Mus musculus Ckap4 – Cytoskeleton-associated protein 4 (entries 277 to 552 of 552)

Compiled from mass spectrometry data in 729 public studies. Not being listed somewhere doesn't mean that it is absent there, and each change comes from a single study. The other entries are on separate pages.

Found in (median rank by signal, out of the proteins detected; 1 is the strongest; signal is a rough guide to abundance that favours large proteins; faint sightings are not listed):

* olfactory bulb  #1700 of 3600 (3 studies, 1600 to 1800)
* kidney cortex  #1200 of 1800 (1 study)
* hepatocytes  #2100 of 5300 (2 studies, 1400 to 2800)
* liver  #2200 of 5300 (53 studies, middle half 1500 to 2700)
* brown adipose tissue  #2200 of 4600 (9 studies, middle half 1800 to 2800)
* splenic red pulp macrophages  #2600 of 6400 (1 study)
* corpus callosum  #2400 of 5100 (2 studies, 2300 to 2500)
* hypothalamus  #2700 of 6300 (5 studies, 1900 to 3100)
* immortalized bone marrow-derived macrophages  #2400 of 5100 (3 studies, 2100 to 2500)
* marginal zone B cells  #2400 of 4900 (1 study)
* splenic marginal zone B cells  #2400 of 4900 (1 study)
* small intestine epithelium  #2200 of 4200 (2 studies)
* striatum  #2600 of 6100 (6 studies, 1300 to 3700)
* blastocyst  #2300 of 4400 (3 studies, 970 to 3600)
* T cells  #2900 of 6100 (1 study)
* peripheral nerve  #2000 of 2900 (1 study)
* gastrocnemius muscle  #2700 of 4700 (2 studies)
* CD8+ T cells  #3400 of 6900 (6 studies, 640 to 4400)
* Th2 cells  #3600 of 7200 (2 studies, 2400 to 4800)
* kidney tubules  #3400 of 6100 (2 studies, 3300 to 3500)
* lymph node T cells  #3700 of 7000 (1 study)
* intestinal organoids  #3300 of 5300 (2 studies, 2900 to 3600)
* midbrain  #3500 of 5100 (1 study)
* cytotoxic T cells  #4400 of 6800 (2 studies, 4300 to 4400)
* hippocampal graft (Homo sapiens with Mus musculus)  #5000 of 7600 (1 study)

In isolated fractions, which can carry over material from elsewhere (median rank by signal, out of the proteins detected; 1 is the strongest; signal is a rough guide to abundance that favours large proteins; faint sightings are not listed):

* mesothelial cells, membranes  #39 of 6000 (1 study)
* C2C12 cells, nucleus  #61 of 5800 (1 study)
* GT1-7 cells, light organelle pellet  #54 of 3500 (1 study)
* embryonic fibroblasts, membranes  #56 of 3700 (1 study)
* prostate dorsolateral lobe, extracellular matrix  #32 of 1200 (1 study)
* lung, integral membranes  #55 of 2200 (1 study)
* placenta, extracellular vesicles  #44 of 1200 (1 study)
* bone marrow-derived dendritic cells, phagosomes  #68 of 2300 (1 study)
* GT1-7 cells, mitochondria  #89 of 3400 (1 study)
* spleen, integral membranes  #83 of 2200 (1 study)
* urinary bladder, integral membranes  #79 of 1800 (1 study)
* tail tendon, soluble fraction  #110 of 2600 (1 study)
* small intestinal epithelial cells, membranes  #180 of 6400 (1 study)
* tail tendon, high salt/SDS extract  #78 of 1100 (1 study)
* intestine, integral membranes  #100 of 1900 (1 study)
* neocortex, polysomes  #120 of 2000 (1 study)
* bone marrow, membranes  #310 of 8500 (1 study)
* lung, extracellular vesicles  #180 of 2600 (1 study)
* iKras PDAC cells, RNA-bound proteins (OOPS interface)  #160 of 2200 (1 study)
* pancreas, soluble fraction  #230 of 4000 (1 study)
* heart, integral membranes  #130 of 1100 (1 study)
* hepatic stellate cells, membranes  #260 of 3900 (1 study)
* RAW264.7 cells, phagosomes  #280 of 2800 (1 study)
* forebrain, integral membranes  #240 of 1900 (1 study)
* E0771 LM2 cells, plasma membrane  #320 of 3300 (1 study)
* testis, 80S ribosomes  #210 of 1400 (1 study)
* brain, membranes  #380 of 4300 (2 studies, 360 to 410)
* lung, nuclear extract  #510 of 7400 (1 study)
* primary myoblasts, cytoplasm  #370 of 3800 (1 study)
* bone marrow-derived macrophages, phagosomes  #280 of 2100 (1 study)
* brain, pericentric heterochromatin  #330 of 2800 (1 study)
* embryonic fibroblasts, chromatin gradient fraction 2  #270 of 1900 (1 study)
* heart, mitochondria  #240 of 1500 (4 studies, 210 to 410)
* neocortex, 80S ribosomes  #300 of 2200 (1 study)
* B16-F10 cells, protein aggregates  #240 of 1400 (1 study)
* brown adipocytes, mitochondria  #370 of 3200 (1 study)
* retina, membranes  #350 of 2600 (2 studies, 200 to 500)
* heart, membranes  #420 of 3800 (2 studies, 400 to 450)
* pancreas, extracellular matrix-enriched fraction  #250 of 1200 (1 study)
* brain, RNA-bound proteins (XRNAX)  #190 of 670 (1 study)
* pluripotent stem cells, chromatin  #560 of 5600 (1 study)
* iKras PDAC cells, OOPS organic phase  #410 of 2600 (1 study)
* lung, insoluble fraction  #360 of 2000 (1 study)
* brain microvessels, microvascular fragments  #800 of 9100 (1 study)
* early differentiated embryonic stem cells, chromatin  #560 of 4200 (1 study)
* lung, soluble fraction  #380 of 1900 (1 study)
* C2C12 cells, cytoplasm  #760 of 6900 (1 study)
* brain, extracellular vesicles  #420 of 2100 (1 study)
* frontal cortex, synaptosomes  #510 of 3000 (1 study)
* embryonic stem cells, nucleus  #780 of 6700 (1 study)
* spinal cord, insoluble fraction  #590 of 3800 (1 study)
* adipocytes, extracellular vesicles  #410 of 1800 (1 study)
* hippocampus, synaptosomes  #620 of 3900 (4 studies, 140 to 1500)
* stem cells, chromatin  #670 of 4600 (1 study)
* J774 macrophages, light membranes  #550 of 3100 (1 study)
* cortical neuron soma, soma  #770 of 5800 (1 study)
* heart left ventricle, soluble fraction  #630 of 3800 (1 study)
* inferior colliculus, synaptosome-enriched P2 fraction  #710 of 4700 (1 study)
* embryonic stem cells, mitotic chromosomes  #590 of 3100 (1 study)
* brain, synaptic vesicles  #600 of 3100 (1 study)
* dental epithelium, nucleus  #490 of 2000 (1 study)
* kidney, integral membranes  #470 of 1700 (1 study)
* embryonic fibroblasts, chromatin gradient fraction 4  #520 of 1900 (1 study)
* hippocampus, autophagic vesicles  #520 of 1800 (1 study)
* kidney, nuclear extract  #1100 of 7200 (1 study)
* cerebral cortex, synaptosomes  #1000 of 6400 (2 studies, 260 to 1800)
* kidney, extracted fraction  #620 of 2300 (1 study)
* prefrontal cortex, synaptic membranes  #720 of 3100 (1 study)
* cerebral cortex, synaptoneurosomes  #1300 of 8600 (1 study)
* brown adipose tissue, mitochondria  #920 of 4300 (1 study)
* dermal microvascular endothelial cells, extracellular vesicles  #840 of 3300 (1 study)
* 9091 pancreatic cancer cells, culture medium  #780 of 2700 (1 study)
* striatum, synaptic membranes  #840 of 3000 (1 study)
* small intestinal epithelial cells, cytosol  #1100 of 4900 (1 study)
* embryonic stem cells, nuclear extract  #980 of 3800 (1 study)
* embryonic stem cells, chromatin  #1500 of 7900 (1 study)
* epiblast stem cells, chromatin  #1100 of 4000 (1 study)
* striatum, synaptosomes  #1800 of 7800 (1 study)
* liver, nuclear extract  #1800 of 6500 (1 study)

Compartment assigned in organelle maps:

* endoplasmic reticulum  cortical neurons, primary neurons
* endoplasmic reticulum and golgi apparatus  E14TG2a cells

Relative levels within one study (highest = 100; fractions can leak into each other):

* left atrium 100, right atrium 94, right ventricle 49, left ventricle 31
* mesangial cells 100, glomerular endothelial cells 93, podocytes 32
* brain 100, kidney 85, liver 56
* lung 100, spleen 23, kidney 19, thymus 2
* tendon 100, muscle-tendon junction 35, skeletal muscle 13
* cultured microglia 100, BV-2 cells 66, microglia 42
* brain 100, kidney 61, liver 53
* bone marrow 100, lung 88, stomach 78, large intestine 62, down to liver 10
* paw skin 100, dorsal root ganglion 67, sciatic nerve 52, dorsal spinal cord 24
* fractions of neural stem cells: nucleus 100, whole 59, cytosol 17
* cerebellum 100, hippocampus 78, septum 75, olfactory bulb 69, down to striatum 46
* fractions of 4T1 cells: motile vesicles 100, 2800 g pellet 79, blebbisomes 44, large extracellular vesicles 22, down to small extracellular vesicles 2

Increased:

* high-fat diet vs normal chow diet — aorta arch of adult male Ldlr-/- mice — 1.6x (n=5)
* angiotensin II infusion vs saline — aorta segments of adult male Apoe-/- mice — 2.3x (n=48)
* angiotensin II infusion vs saline — aorta segments of adult male Ldlr-/- mice — 2.3x (n=48)
* high-fat diet vs regular chow diet, 6 months — aorta of Ldlr-deficient mice — 2x (n=4)
* angiotensin II infusion vs no angiotensin II, in control mice — whole aorta of Srf-floxed mice treated with tamoxifen — 1.7x (n=6)
* LmnaG609G/G609G progeria (Mmp13+/+) vs wild type — aortic arch of 10-week-old mice (formalin-fixed, paraffin-embedded) — 1.6x (n=5)
* rapamycin vs no rapamycin, both with anti-IgM + anti-CD40 + IL-4 — primary B cells from mouse lymph nodes, activated in culture — 1.5x (n=3)
* TLR9 ligand added vs none, in wild-type B cells stimulated with anti-IgM and anti-CD40 — splenic CD23+ B cells from mice, purified and stimulated in vitro — 1.5x (n=4)
* TLR9 ligand added vs none, in Rock1 knockout B cells stimulated with anti-IgM and anti-CD40 — splenic CD23+ B cells from mice, purified and stimulated in vitro — 1.4x (n=4)
* blastocyst vs full-grown oocyte — blastocysts from C57BL/6J female x PWK/PhJ male mice, cultured in vitro from 8-cell embryos vs full-grown oocytes of C57BL/6J female mice — quantified only in Blastocyst (n=2)
* mTOR inhibitor (5 days) vs normal E4.5 — single pre-implantation mouse embryos — 1.8x (n=4)
* germline Ucp1 knockout vs wild type — brown adipose tissue of adult mice — 1.3x (n=8)
* high-fat diet vs normal chow diet — interscapular brown adipose tissue of mice — 1.5x (n=4)
* sorafenib vs DMSO — C2C12 mouse myotubes — 1.7x (n=3)
* CD3/CD28 activation for 24 h vs non-stimulated, empty vector — primary CD4+ T cells from mice transduced with an empty vector — 1.8x (n=4)
* CD3/CD28 activation for 48 h vs non-stimulated, empty vector — primary CD4+ T cells from mice transduced with an empty vector — 2.5x (n=4)
* Dot1l knockout vs wild type — mouse CD8 T cells activated and expanded in culture for 8 days — 3.5x (n=4)
* SGC-0946 vs DMSO — mouse CD8 T cells activated and expanded in culture for 8 days — 2.7x (n=4)
* CD3/CD28 stimulation for 48 h vs not stimulated, Foxk1 knockout — CD8+ T cells from wild-type mice — 2x (n=4)
* neonatal vs normal-hearing adult — cochleae of male BALB/c mice vs cochleae of adult male BALB/c mice — 6.2x (n=3)
* DSS colitis day 80 vs healthy — decellularized extracellular matrix of colon from mice — 2.1x (n=5)
* wild-type C. rodentium-attached cells (6 dpi) vs uninfected — EpCAM+ colonic epithelial cells sorted from distal colon of C57BL/6 mice — 1.9x (n=3)
* CRM12 C. rodentium-attached cells (6 dpi) vs uninfected — EpCAM+ colonic epithelial cells sorted from distal colon of C57BL/6 mice — 1.8x (n=3)
* lysolecithin lesion at 14 dpi vs no injection — corpus callosum of mice — 1.6x (n=5)
* Beng50 vs untreated, wild-type cells — cultured mouse cells with wild-type ZNG1 — 1.7x (n=4)
* CYLD-deficient vs wild-type, day 3 of reprogramming — mouse embryonic fibroblasts and early iPSC colonies during reprogramming with Yamanaka factors — 2.2x (n=3)
* CYLD-deficient vs wild-type, day 4 of reprogramming — mouse embryonic fibroblasts and early iPSC colonies during reprogramming with Yamanaka factors — 1.6x (n=3)
* 8 weeks high-fat diet vs 8 weeks regular chow — epididymal visceral white adipose tissue of mice — 4.1x (n=5)
* 4 weeks high-fat diet then 4 weeks chow vs 8 weeks regular chow — epididymal visceral white adipose tissue of mice — 3.9x (n=5)
* medium from Atg7 knockout adipocytes vs medium from wild type adipocytes, both on high-fat diet — medium conditioned for 24 h by gonadal white adipose tissue adipocytes from high-fat-diet-fed mice — 1.5x (n=4)
* Bud23 knockout (Mck-Cre) vs Cre-negative littermate control — hearts of 26-day-old Bud23 fl/fl mice — 2.2x (n=3)
* heterozygous Chchd10 mutant knock-in vs wild type — heart tissue of mice — 1.5x (n=4)
* cardiac-specific Cox10 knockout vs wild type — heart of young mice — 1.5x (n=5)
* AAV wild-type Rbm20 vs PBS, in wild-type mice — hearts of mice — 1.9x (n=4)
* Rbm20-R636Q homozygous (DCM) vs wild type, both given PBS — hearts of mice — 1.7x (n=4)
* day 4 neutrophils vs day 0 progenitors, control cells — neutrophils differentiated from mouse Hoxb8 cells for 4 days vs mouse Hoxb8 cell-derived progenitors, before differentiation — 20x (n=3)
* wild-type Citrobacter rodentium infection vs uninfected — intestinal epithelial cells isolated from the colon of mice — 2x (n=2)
* unilateral ureteral obstruction vs sham operation — kidney of adult mice — 240x (n=5)
* liver-specific Uox knockout vs control — kidney of mice with hepatocyte-specific Uox deletion and control mice — 2.3x (n=6)
* polypharmacy vs control, young females — left ventricle of young adult female C57BL/6JArc mice — 1.8x (n=5)
* polypharmacy vs control, old males — left ventricle of old male C57BL/6JArc mice — 1.9x (n=7)
* DEN-induced tumor vs saline-treated liver — mitochondria isolated from liver of adult C3H/HeJ mice — 3.3x (n=8)
* DEN-induced tumor vs nontumor tissue of DEN-treated mice — mitochondria isolated from liver of adult C3H/HeJ mice — 2.1x (n=9)
* hepatocyte-specific HyD-LIR-Venus expression (Alb-Cre) vs HyD-LIR flox/flox control without Cre — livers of 5-week-old HyD-LIR flox/flox mice — 2.7x
* CDAHFD vs regular chow — liver of mice — 1.6x (n=6)
* CCl4 vs olive oil control — liver of male C57BL/6 mice — 2.3x (n=3)
* hepatocyte Tsc1 knockout with RagA GTP vs wild type — livers of adult female mice after 24 h fasting — 1.9x (n=4)
* advanced NASH (fibrotic) vs normal — liver of mice — 2x (n=8)
* high-fat diet vs normal chow diet — liver of mice — 1.6x (n=8)
* bleomycin-induced fibrosis at day 28 vs healthy day 0 — lung tissue of mice — 1.7x (n=4)
* bleomycin vs saline, in Vcan heterozygous mice — lung tissue of mice — 2.2x (n=3)
* bleomycin (21 days) vs PBS, in wild type — lung of adult C57BL/6J mice — 1.6x (n=3)
* day 21 vs day 7 of osteogenic differentiation — matrix vesicles isolated from extracellular matrix of MC3T3-E1 mouse osteoblast cultures — 1.3x (n=3)
* 4F mini-oocytes (day 21) vs in vivo fully grown oocytes — oocyte-like cells (mini-oocytes) induced in culture from mouse embryonic stem cells vs fully grown oocytes collected from ovaries of mice — 4.8x (n=3)
* 8F mini-oocytes (day 21) vs in vivo fully grown oocytes — oocyte-like cells (mini-oocytes) induced in culture from mouse embryonic stem cells vs fully grown oocytes collected from ovaries of mice — 9.4x (n=3)
* monocytic MDSC vs TAM — purified monocytic myeloid-derived suppressor cells differentiated ex vivo from bone marrow of C57BL/6 mice vs ex vivo differentiated bone marrow-derived myeloid cells of C57BL/6 mice cultured in B16F0-MCSF conditioned medium — 2.5x (n=3)
* E15.5 vs E14 — neocortex lysate of CD-1 mice — 1.7x (n=3)
* beta-cell Atg7 knockout vs littermate control — islets of Langerhans from young adult mice — 1.4x (n=3)
* rd10 retinal degeneration vs wild type — retinas of young adult C57BL/6J mice raised in the dark until P28 then in cyclic light — 1.5x (n=6)
* Pkp2 conditional knockout vs control — right ventricle of mice — 1.5x (n=5)
* high-fat diet, L-NAME and chronic hypoxia vs standard chow diet — right ventricle of adult mice — 1.6x (n=4)
* chronic hypoxia added to high-fat diet and L-NAME vs high-fat diet and L-NAME alone — right ventricle of adult mice — 1.5x (n=5)
* early diplotene vs late pachytene spermatocytes — sorted male germ cells from mouse testis — 1.9x (n=3)
* smooth muscle-specific LRP1 knockout vs wild type — superior mesenteric artery of 14-week-old mice — 3.5x (n=4)
* hypoxia vs normoxia, wild type — murine T cells — 3.1x (n=4)
* HDAC1 knockout vs wild type, under classical Th2 polarisation — in vitro polarised CD4+ T cells from spleen and lymph nodes of mice — 1.8x (n=4)
* HDAC1 knockout vs wild type, under pathogenic Th2 polarisation — in vitro polarised CD4+ T cells from spleen and lymph nodes of mice — 1.7x (n=3)

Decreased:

* low-quality vs standard-quality feeder layer, medium at 6 h — conditioned medium of lethally irradiated mouse 3T3-J2 fibroblast feeder cells — 9.7x (n=3)
* low-quality vs standard-quality feeder layer, medium at 16 h — conditioned medium of lethally irradiated mouse 3T3-J2 fibroblast feeder cells — 2.1x (n=3)
* trametinib plus nintedanib (3 days) vs untreated — secreted proteins in concentrated culture supernatant of mouse 9091 pancreatic cancer cells — 2.2x (n=3)
* LPS and IL-4 (24 h) vs naive — CD19+ B cells sorted from lymph nodes of adult C57BL/6 mice — 1.5x (n=3)
* anti-CD40 (40 h) vs naive — B cells purified from lymph nodes of adult C57BL/6 mice — 1.8x (n=3)
* anti-CD40 + IL-4 (40 h) vs naive — B cells purified from lymph nodes of adult C57BL/6 mice — 1.7x (n=3)
* anti-IgM (40 h) vs naive — B cells purified from lymph nodes of adult C57BL/6 mice — 3.1x (n=3)
* anti-IgM + anti-CD40 (40 h) vs naive — B cells purified from lymph nodes of adult C57BL/6 mice — 3.8x (n=3)
* anti-IgM + IL-4 (40 h) vs naive — B cells purified from lymph nodes of adult C57BL/6 mice — 1.8x (n=3)
* FOXO inhibitor vs none, both under mTOR inhibitor for 2 days — single pre-implantation mouse embryos — 1.6x (n=5)
* FOXO inhibitor vs none, both under mTOR inhibitor for 5 days — single pre-implantation mouse embryos — 2.9x (n=4)
* CPT1 inhibitor vs none, both under mTOR inhibitor for 5 days — single pre-implantation mouse embryos — 2.3x (n=4)
* FOXO inhibitor vs none, both with L-carnitine under mTOR inhibitor for 2 days — single pre-implantation mouse embryos — 1.9x (n=4)
* FOXO inhibitor vs none, both with L-carnitine under mTOR inhibitor for 5 days — single pre-implantation mouse embryos — 3.4x (n=5)
* Compound 27 Elovl1 inhibitor (7 days) vs vehicle — membrane fraction of bone marrow cells from INR leukemic mice co-cultured with bone marrow endothelial cells — 2x (n=3)
* PGN4.9 nanoadjuvant vs no nanoadjuvant, in IL-4-polarised macrophages — bone marrow-derived macrophages from C57BL/6 mice differentiated in culture with M-CSF — 2.1x (n=3)
* aged vs postnatal day 25 — brain of mice — 5.7x (n=3)
* 4 weeks vs 1 week of age — brain of C57BL/6J mice — 1.8x (n=9)
* 3 months vs 1 month old, wild type — crude synaptic vesicle fraction from brains of mice — 1.5x (n=3)
* FOXK1 overexpression vs empty vector, both activated with CD3/CD28 for 48 h — primary CD4+ T cells from mice transduced with a Foxk1 vector vs primary CD4+ T cells from mice transduced with an empty vector — 1.6x (n=4)
* day 3 vs day 0 of reprogramming, wild-type — mouse embryonic fibroblasts and early iPSC colonies during reprogramming with Yamanaka factors — 1.7x (n=3)
* day 3 vs day 0 of reprogramming, CYLD-deficient — mouse embryonic fibroblasts and early iPSC colonies during reprogramming with Yamanaka factors — 1.6x (n=3)
* 48 h of epiblast-like cell induction vs untreated — mouse embryonic stem cells (E14TG2a) differentiated towards epiblast-like cells — 1.8x (n=4)
* 72 h of epiblast-like cell induction vs untreated — mouse embryonic stem cells (E14TG2a) differentiated towards epiblast-like cells — 2.8x (n=4)
* XO vs XX wild type — female 1.8 XX mouse embryonic stem cells — 1.7x (n=6)
* epiblast-like cells (48 h differentiation) vs naive embryonic stem cells, both wild type — epiblast-like cells differentiated for 48 h from mouse J1 embryonic stem cells vs naive mouse J1 embryonic stem cells cultured in 2i/LIF — 2.2x (n=3)
* 48 h vs 0 h — mouse embryonic stem cell-derived gastruloids — 1.8x (n=3)
* 72 h vs 0 h — mouse embryonic stem cell-derived gastruloids — 2.1x (n=3)
* 96 h vs 0 h — mouse embryonic stem cell-derived gastruloids — 1.6x (n=3)
* 6-AN/Cys@ZIF-8 (24 h) vs untreated — mouse Hepa1-6 hepatoma cells — 1.5x (n=4)
* extracellular Kdo2-lipid A (1 ng/mL, 24 h) vs untreated — immortalized bone-marrow-derived macrophages from mice — 4.9x (n=3)
* Pam3CSK4 priming then transfected Kdo2-lipid A vs untreated — immortalized bone-marrow-derived macrophages from mice — 2.2x (n=3)
* 4 weeks vs 1 week of age — kidney of C57BL/6J mice — 4.4x (n=10)
* NPLC0393 vs no NPLC0393, both with CCl4 — liver of male C57BL/6 mice — 1.6x (n=3)
* 4 weeks vs 1 week of age — liver of C57BL/6J mice — 2.5x (n=10)
* lanifibranor (30 mg/kg, 21 days) vs vehicle — liver of female Lal-/- (lysosomal acid lipase-deficient) mice — 2x (n=4)
* IgE and IL-33 vs untreated — cultured primary mouse mast cells — quantified only in untreated (n=4)
* IL-4 and IL-33 vs untreated — cultured primary mouse mast cells — quantified only in untreated (n=4)
* IgE, IL-4 and IL-33 vs untreated — cultured primary mouse mast cells — quantified only in untreated (n=4)
* 14-week-old vs 4-week-old females — paw skin (dermis and epidermis) of C57BL/6J mice — 1.6x (n=4)
* 24 h 2D culture of primary hepatocytes vs whole liver — primary hepatocytes isolated from liver of adult male C57BL/6NTac mice and 2D-cultured vs liver of adult male C57BL/6NTac mice — 7x (n=8)
* hormone pellet (8 weeks) vs untreated — prostate tissue of mice — 1.8x (n=7)
* IFN-γ activation vs resting — phagosomes isolated from RAW264.7 mouse macrophages — 2.2x (n=3)
* 14-week-old vs 4-week-old females — sciatic nerve of C57BL/6J mice — 2.1x (n=3)
* p300/CBP double knockout (day 5) vs wild type — tibialis anterior skeletal muscle of adult mice — 1.4x (n=3)
* C26 cancer cachexia vs saline-injected control — myofibrillar fraction of gastrocnemius muscle of male CD2F1 mice — 2.3x (n=6)
* homozygous R349P desmin knock-in vs wild type, type I fibers — laser-microdissected type I fibers of soleus and tibialis anterior muscle from mice — quantified only in WT type I (n=3)
* homozygous R349P desmin knock-in vs wild type, type IIa fibers — laser-microdissected type IIa fibers of soleus and tibialis anterior muscle from mice — 4.8x (n=3)
* old vs young — back skin of mice — 1.7x (n=4)
* 4 weeks vs 1 week of age — spleen of C57BL/6J mice — 1.5x (n=10)
* Mov10l1 conditional knockout vs littermate control — testes of adult mice — 1.9x (n=5)
* 5% protein vs 20% protein diet, both high-carbohydrate, wild type — white adipose tissue of mice — 1.6x (n=4)

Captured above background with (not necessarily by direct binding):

* FZD4-BioID pull-down vs GFP-BioID pull-down — streptavidin pull-downs of V5-FZD4-BioID from mouse bEnd.3 brain endothelial cells vs streptavidin pull-downs of GFP-BioID from mouse bEnd.3 brain endothelial cells — 3.1x (n=2)
* UV cross-linked vs non-cross-linked, wild type — RNA-bound peptides from brain cells of 12-week-old wild-type and R6/2 Huntington's disease model mice — 12x (n=5)
* TUBA4A pull-down vs GFP alone — affinity pull-downs from cultured mouse cells — quantified only in TUBA4A bait (n=8)
* TurboID pull-down vs general negative control — TurboID streptavidin pull-downs from mouse embryonic fibroblast cells — 5.7x (n=5)
* BirA*-LSD1 pull-down vs BirA*-NLS, retinoic acid for 24 h — streptavidin pull-downs from mouse embryonic stem cells stably expressing BirA* fusion proteins — 2.2x (n=4)
* HDAC6 pull-down in wild-type vs HDAC6 knockout cells, both treated with cytochalasin D — anti-HDAC6 pull-downs from mouse fibroblast cells — 2.2x (n=3)
* hydroxylamine-treated vs no-hydroxylamine control, untreated cells — acyl-biotin exchange pull-downs from immortalized mouse bone marrow-derived macrophages — 93x (n=3)
* hydroxylamine-treated vs no-hydroxylamine control, LPS-stimulated cells — acyl-biotin exchange pull-downs from immortalized mouse bone marrow-derived macrophages — 75x (n=3)
* Biotin-pd7SK pull-down vs scrambled Biotin-scr control — streptavidin pull-downs with biotinylated RNA oligonucleotides from lysate of mouse NSC-34 cells — 4.1x (n=3)

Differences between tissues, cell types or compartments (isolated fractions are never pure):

* MoVes vs small EVs — extracellular vesicles from mouse 4T1 breast cancer cells — 60x higher (n=3)
* MoVes vs large EVs — extracellular vesicles from mouse 4T1 breast cancer cells — 3.9x higher (n=3)
* pericentric heterochromatin vs whole nuclei, brain — Mus musculus brain — 9.5x higher (n=3)
* brain capillary fraction vs whole brain lysate — Mus musculus — 3x higher (n=4)
* isolated brain endothelial cells vs full brain tissue — Mus musculus — 2.4x higher (n=4)
* cerebellum vs frontal cortex — Mus musculus — 1.7x higher (n=8)
* secretory progenitors and deep crypt secretory cells vs stem cells — Mus musculus — 5.6x higher (n=3)
* GFP-positive interneurons vs GFP-negative cells, both sham — Mus musculus — 1.6x higher (n=6)
* dorsal spinal cord vs dorsal root ganglia — Mus musculus — 2.7x lower (n=6)
* BFP-positive vs reporter-negative cells — FACS-sorted cells from mouse embryonic stem cell-derived gastruloids — 2.2x lower (n=3)
* kidney vs brain — Mus musculus — 1.7x lower (n=2)
* kidney vs liver, ZT4 — Mus musculus nuclear extract — 2x higher (n=3)
* abscess vs cortex, 4 days post infection — Mus musculus — 22x higher (n=3)
* abscess vs cortex, 10 days post infection — Mus musculus — 17x higher (n=2)
* left atrium vs left ventricle — heart tissue of mice — 3.3x higher (n=3)
* liver vs brain — Mus musculus — 1.8x lower (n=2)
* liver vs brain — Mus musculus — 1.9x lower (n=2)
* lung vs kidney — Mus musculus — 4.2x higher (n=3)
* lung vs liver, ZT7 — Mus musculus nuclear extract — 3.7x higher (n=3)
* lung vs liver, ZT10 — Mus musculus nuclear extract — 9.9x higher (n=3)
* nucleus vs whole cell input — mouse neural stem cells — 1.6x higher (n=4)
* nucleus vs cytosol — mouse neural stem cells — 5.5x higher (n=4)
* sorted mast cells vs total peritoneal exudate cells — Mus musculus — 2.4x lower (n=6)
* podocytes vs endothelial cells — Mus musculus — 2.7x lower (n=5)
* right atrium vs right ventricle — heart tissue of mice — 1.9x higher (n=3)
* tendon vs central muscle — soleus muscle of mice, dissected into parts — 7.4x higher (n=4)
* tendon vs muscle-tendon junction — soleus muscle of mice, dissected into parts — 2.7x higher (n=4)
* thymus vs spleen — Mus musculus — 13x lower (n=3)

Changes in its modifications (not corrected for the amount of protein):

* S17 phosphorylation (Q8BMK4): pilocarpine-induced status epilepticus vs mock treatment, both 4 h after, diazepam given to both — hippocampus of adult male C57BL/6N mice — 1.6x higher (n=4)
* S26 phosphorylation (Q8BMK4): 32 °C vs 37 °C, both in 350 mOsm/l medium — quiescent primary lung fibroblasts from mice, grown to confluence in culture — 2x lower (n=2)